== tmsb4x (Thymosin beta), Danio rerio ==

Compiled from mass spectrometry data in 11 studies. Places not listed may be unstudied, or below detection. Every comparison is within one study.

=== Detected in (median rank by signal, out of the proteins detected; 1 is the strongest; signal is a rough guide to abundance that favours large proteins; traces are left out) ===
telencephalon — #8 of 420 (2 studies, 1 to 16)
tectum and habenula — #21 of 720 (1 study)
medulla oblongata — #29 of 580 (1 study)
atrium — #110 of 5300 (1 study)
eye — #130 of 2700 (1 study)
ventricle — #210 of 5000 (1 study)
heart — #120 of 1200 (1 study)
heart atrium — #130 of 830 (1 study)
liver — #270 of 3000 (2 studies, 230 to 310)
testis — #290 of 1100 (1 study)
larval trunk — #1400 of 5700 (1 study)
sperm — #1900 of 4700 (1 study)
PAC2 cells — #3900 of 6400 (1 study)

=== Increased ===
day 14 (stationary phase) vs day 8 (exponential phase) [zebrafish PAC2 embryonic cell line cultured cells]: 3.5× (n=4)